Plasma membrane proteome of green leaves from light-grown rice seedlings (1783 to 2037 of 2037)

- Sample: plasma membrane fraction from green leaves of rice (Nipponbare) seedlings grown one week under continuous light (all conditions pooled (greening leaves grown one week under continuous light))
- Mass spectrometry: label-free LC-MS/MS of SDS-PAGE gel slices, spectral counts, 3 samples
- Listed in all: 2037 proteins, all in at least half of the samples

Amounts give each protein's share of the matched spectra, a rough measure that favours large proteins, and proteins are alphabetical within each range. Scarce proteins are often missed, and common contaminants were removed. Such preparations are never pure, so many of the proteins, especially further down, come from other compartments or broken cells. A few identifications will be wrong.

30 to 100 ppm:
Gene or accession	Description
4CL3	4-coumarate--CoA ligase 3
A0A0E0FF08	NmrA domain-containing protein
A0A0E0FH74	Uncharacterized protein
A0A0E0FIZ5	RING-type E3 ubiquitin transferase
A0A0E0FMP5	FKS1_dom1 domain-containing protein
A0A0E0FNR1	SHSP domain-containing protein
A0A0E0FR99	Phosphoribulokinase/uridine kinase domain-containing protein
A0A0E0FTQ9	Copper transport protein
A0A0E0FZB5	SnoaL-like domain-containing protein
A0A0E0FZQ3	Protein disulfide-isomerase
A0A0E0G0I8	Pribosyltran_N domain-containing protein
A0A0E0G4K8	50S ribosomal protein L21, chloroplastic
A0A0E0G4U4	Uridine kinase
A0A0E0G9M1	Eukaryotic translation initiation factor 2A
A0A0E0GBC9	RmlD_sub_bind domain-containing protein
A0A0E0GBH7	Translocase of chloroplast
A0A0E0GC45	Acyltransferase
A0A0E0GD96	Usp domain-containing protein
A0A0E0GHE0	Ribulose-phosphate 3-epimerase
A0A0E0GIK6	PCI domain-containing protein
A0A0E0GK71	STAS domain-containing protein
A0A0E0GMI3	WD_REPEATS_REGION domain-containing protein
A0A0E0GPP9	Mg-protoporphyrin IX chelatase
A0A0E0GRL8	FYVE-type domain-containing protein
A0A0E0GTD5	non-specific serine/threonine protein kinase
A0A0E0GU85	AAI domain-containing protein
A0A0E0GUQ9	aldehyde oxidase
A0A0E0GV22	Small multi-drug export protein
A0A0E0GWK5	CRAL-TRIO domain-containing protein
A0A0E0H1Q6	30S ribosomal protein 3, chloroplastic
A0A0E0H2G6	Protein kinase domain-containing protein
A0A0E0H3H7	Protein kinase domain-containing protein
A0A0E0H596	ABC transporter C family member 13
A0A0E0H5I9	PEROXIDASE_4 domain-containing protein
A0A0E0H629	NAC domain-containing protein
A0A0E0H7J5	DUF3700 domain-containing protein
A0A0E0H8C4	Uncharacterized protein
A0A0E0H8R6	ABC transporter domain-containing protein
A0A0E0H9T1	Kinesin-like protein
A0A0E0HA01	Uncharacterized protein
A0A0E0HAE2	Uncharacterized protein
A0A0E0HE02	Peptide N-acetyl-beta-D-glucosaminyl asparaginase amidase A N-terminal domain-containing protein
A0A0E0HEM1	Cytochrome c domain-containing protein
A0A0E0HGV9	Rac-like GTP-binding protein 2
A0A0E0HHV3	WD_REPEATS_REGION domain-containing protein
A0A0E0HLE5	TPR_MLP1_2 domain-containing protein
A0A0E0HLJ6	protein disulfide-isomerase
A0A0E0HMW6	Uncharacterized protein
A0A0E0HNB8	Dihydrolipoyl dehydrogenase
A0A0E0HP05	Aa_trans domain-containing protein
A0A0E0HSQ0	Phospholipid-transporting ATPase
A0A0E0HV95	Uncharacterized protein
A0A0E0HWY4	Alpha/beta hydrolase fold-3 domain-containing protein
A0A0E0HXM3	WD_REPEATS_REGION domain-containing protein
A0A0E0I0U1	CN hydrolase domain-containing protein
A0A0E0I2W1	Major facilitator superfamily (MFS) profile domain-containing protein
A0A0E0I491	Armadillo-like repeats domain-containing protein
A0A0E0I494	BRO1 domain-containing protein
A0A0E0I5Z8	BRCT domain-containing protein
A0A0E0I8A9	Protein kinase domain-containing protein
A0A0E0I8K3	Cyclic nucleotide-binding domain-containing protein
A0A0E0IDG7	Citrate transporter-like domain-containing protein
A0A0E0IFW3	Peptidase M1 leukotriene A4 hydrolase/aminopeptidase C-terminal domain-containing protein
A0A0E0IFY6	Hyperosmolality-gated Ca2+ permeable channel 1.4
A0A0E0IJ15	PKS_ER domain-containing protein
A0A0E0IL21	Phytocyanin domain-containing protein
A0A0E0ILN4	HEM4 domain-containing protein
A0A0E0ILX2	3'(2'),5'-bisphosphate nucleotidase
A0A0E0IP20	Aldo_ket_red domain-containing protein
A0A0E0IQE5	Ubiquitin-fold modifier-conjugating enzyme 1
A0A0E0IS36	Peptidase_S9 domain-containing protein
A0A0E0ITC8	AP complex subunit sigma
A0A0E0IX02	Protein DETOXIFICATION
A0A0E0IYF9	signal-recognition-particle GTPase
A0A0E0J043	Abhydrolase_3 domain-containing protein
A0A0E0J230	Protein kinase domain-containing protein
A0A0E0J337	VHS domain-containing protein
A0A0E0J346	Uncharacterized protein
A0A0E0J3N9	Rab-GAP TBC domain-containing protein
A0A0E0J4Z1	Dirigent protein
A0A0E0JCQ1	HATPase_c domain-containing protein
A0A0R7VIP9	S-adenosylmethionine synthase
Bph14-2	Truncated BPH14-2
CPT1	Coleoptile phototropism protein 1
E9LQP7	Small GTP binding protein Rab5
F1DK64	MBF1 transcription factor
Fer2	Ferritin
H0207B04.1	H0207B04.1 protein
HSP18.9	18.9 kDa heat shock protein
ILL1	IAA-amino acid hydrolase ILR1-like 1
KIN7D	Kinesin-like protein KIN-7D, chloroplastic
LOC_Os03g03570	Leucine-rich repeat transmembrane protein kinase, putative, expressed
LOC_Os03g11410	Mitochondrial processing peptidase beta subunit, mitochondrial, putative, expressed
LOC_Os03g48540	HIPL1 protein, putative, expressed
LOC_Os10g08840	Esterase/lipase/thioesterase family protein, putative, expressed
LOC_Os10g25130	Alanine aminotransferase
LOC_Os10g37800	Putative reverse transcriptase
LOC_Os11g29700	Expressed protein
LOC_Os11g44810	Auxin-repressed protein-like protein ARP1, putative, expressed
LOC_Os12g08770	Os12g0189400 protein
LOC_Os12g16220	Isoflavone reductase, putative, expressed
LOC_Os12g35920	Uncharacterized protein
LSM1	U6 snRNA-associated Sm-like protein LSm1
LSM3	U6 snRNA-associated Sm-like protein LSm3
LSM8	U6 snRNA-associated Sm-like protein LSm8
ndhJ	NAD(P)H-quinone oxidoreductase subunit J, chloroplastic
OJ1005_H01.31	Uncharacterized protein
OJ1058_A12.133-1	Os07g0537000 protein
OJ1294_F06.6	Uncharacterized protein
OJ1742_G01.36-1	Os09g0322000 protein
Os	Putative selenium binding protein
Os01g0195500	Translation machinery-associated protein 22
Os01g0238500	Branched-chain amino acid aminotransferase-like
Os01g0500900	Tyrosine--tRNA ligase
Os01g0518651	Os01g0518651 protein
Os01g0545900	Os01g0545900 protein
Os01g0558850	Os01g0558850 protein
Os01g0587500	Os01g0587500 protein
Os01g0723200	40S ribosomal protein S24
Os01g0741200	Os01g0741200 protein
Os01g0750600	Os01g0750600 protein
Os01g0803200	Cysteine proteinase inhibitor
Os01g0821700	Os01g0821700 protein
Os01g0850900	Os01g0850900 protein
Os01g0917700	Os01g0917700 protein
Os02g0128600	Os02g0128600 protein
Os02g0152400	Ribulose bisphosphate carboxylase small chain
Os02g0173800	ALA-interacting subunit
Os02g0177700	CASP-like protein 2C2
Os02g0190500	Os02g0190500 protein
Os02g0246300	Os02g0246300 protein
Os02g0452500	Os02g0452500 protein
Os02g0491400	Peptidylprolyl isomerase
Os02g0497700	Os02g0497700 protein
Os02g0714600	Ribose-phosphate pyrophosphokinase 4
Os02g0734800	33 kDa secretory protein-like
Os02g0739600	Pyruvate dehydrogenase E1 component subunit alpha-1, mitochondrial
Os02g0802400	Os02g0802400 protein
Os03g0216600	Probable glucan 1,3-alpha-glucosidase
Os03g0298900	Os03g0298900 protein
Os03g0616500	Os03g0616500 protein
Os04g0118500	Peptidyl-prolyl cis-trans isomerase
Os04g0181100	OSJNBa0027O01.6 protein
Os04g0435475	Os04g0435475 protein
Os04g0645100	Os04g0645100 protein
Os04g0647800	Os04g0647800 protein
Os04g0649700	Os04g0649700 protein
Os05g0101400	Os05g0101400 protein
Os05g0257100	Os05g0257100 protein
Os05g0550250	Reticulon-like protein
Os06g0168500	Os06g0168500 protein
Os06g0275700	RING-type E3 ubiquitin transferase
Os07g0442900	CASP-like protein 1D1
Os08g0190300	Os08g0190300 protein
Os08g0242700	Os08g0242700 protein
Os09g0446200	Gamma-tubulin complex component
Os09g0541700	Os09g0541700 protein
Os10g0456500	Os10g0456500 protein
OsI_00618	NPH3 domain-containing protein
OsI_00665	Spatacsin_C domain-containing protein
OsI_02155	J domain-containing protein
OsI_02220	Uncharacterized protein
OsI_03296	ER membrane protein complex subunit 6
OsI_03707	Golgin-84
OsI_04857	VWFA domain-containing protein
OsI_07012	GTPase activating protein 1
OsI_07926	Uncharacterized protein
OsI_08883	J domain-containing protein
OsI_08942	AAA domain-containing protein
OsI_09019	Peptidylprolyl isomerase
OsI_09183	NUC173 domain-containing protein
OsI_09384	ABC transporter domain-containing protein
OsI_09396	W2 domain-containing protein
OsI_09916	Uncharacterized protein
OsI_09981	WD_REPEATS_REGION domain-containing protein
OsI_10115	NAB domain-containing protein
OsI_10879	SH3 domain-containing protein
OsI_11454	EGF_CA domain-containing protein
OsI_11473	Uroporphyrinogen_deCOase domain-containing protein
OsI_12125	IU_nuc_hydro domain-containing protein
OsI_13331	SWI/SNF complex subunit SWI3D
OsI_13422	Alba domain-containing protein
OsI_13719	Protein kinase domain-containing protein
OsI_13805	CULLIN_2 domain-containing protein
OsI_15387	Probable aldo-keto reductase 2
OsI_16352	PMSR domain-containing protein
OsI_18074	HDAC_interact domain-containing protein
OsI_18633	Uncharacterized protein
OsI_19210	Protein kinase domain-containing protein
OsI_19258	Endoplasmic reticulum transmembrane protein
OsI_19365	Dolichyl-diphosphooligosaccharide--protein glycosyltransferase subunit 1
OsI_20515	Usp domain-containing protein
OsI_20691	Reticulon-like protein
OsI_22104	LysM domain-containing protein
OsI_22355	Alpha-mannosidase
OsI_22502	Signal peptidase I
OsI_23611	Alba domain-containing protein
OsI_23871	Charged multivesicular body protein 1b
OsI_23995	Protein kinase domain-containing protein
OsI_24233	Translation machinery associated TMA7
OsI_25395	Tubulin alpha chain
OsI_26323	Uncharacterized protein
OsI_26504	Hydrolase_4 domain-containing protein
OsI_26543	Uncharacterized protein
OsI_27305	60S ribosomal protein L22-2
OsI_28492	Uncharacterized protein
OsI_29327	NADH-u_ox-rdase domain-containing protein
OsI_30411	Ribonucleoside-diphosphate reductase
OsI_34547	Carotene epsilon-monooxygenase, chloroplastic
OsI_34679	Calcineurin B-like protein
OsI_35637	Sucrose-phosphate synthase
OsI_37024	ATP citrate synthase
OsI_37193	Reverse transcriptase domain-containing protein
OsI_39083	Protein kinase domain-containing protein
OSJNBa0004L11.4	Os03g0704100 protein
OSJNBa0006L06.21	non-specific serine/threonine protein kinase
OSJNBa0027H16.6	Putative polyprotein
OSJNBa0051D19.7	Putative chloroplast inner envelope protein
OSJNBa0061C08.10	DNA-directed RNA polymerase subunit beta
OSJNBb0043C10.8	Retrotransposon protein, putative, unclassified
OSJNBb0060J21.19	Glucan endo-1,3-beta-glucosidase 5, putative, expressed
OsJ_00534	DUF3730 domain-containing protein
OsJ_02183	Uncharacterized protein
OsJ_02951	PHD-type domain-containing protein
OsJ_03012	YTH domain-containing protein
OsJ_04258	Uncharacterized protein
OsJ_05702	AB hydrolase-1 domain-containing protein
OsJ_09237	Ribosomal_L5_C domain-containing protein
OsJ_13395	ANK_REP_REGION domain-containing protein
OsJ_14377	Chloride channel protein
OsJ_14687	SAM domain-containing protein
OsJ_18528	Alpha/beta hydrolase fold-3 domain-containing protein
OsJ_20552	Uncharacterized protein
OsJ_21769	Transcriptional elongation regulator MINIYO
OsJ_22035	Potassium transporter
OsJ_23316	PPIase cyclophilin-type domain-containing protein
OsJ_23692	CMP/dCMP-type deaminase domain-containing protein
OsJ_24591	DUF4283 domain-containing protein
OsJ_26793	AA_TRNA_LIGASE_II domain-containing protein
OsJ_27462	Defective in cullin neddylation protein
OsJ_27736	HATPase_c domain-containing protein
OsJ_27918	Proton pump-interactor 1
OsJ_29547	phospholipid:diacylglycerol acyltransferase
P0002B05.19	Uncharacterized protein
P0019E03.39-2	Katanin-like
P0042A10.48	HVA22-like protein
P0472F10.20-3	Os02g0543000 protein
P0482D04.14	Putative transaldolase
P0502B12.23	Zinc knuckle containing protein-like
P0666G10.130	Os08g0540000 protein
P0672D08.45	Uncharacterized protein P0672D08.45
P0681B11.31-1	Membrane protein-like
PP2A2	Serine/threonine-protein phosphatase PP2A-2 catalytic subunit
RAC1	Rac-like GTP-binding protein 1
Smt1-1	Cycloartenol-C-24-methyltransferase 1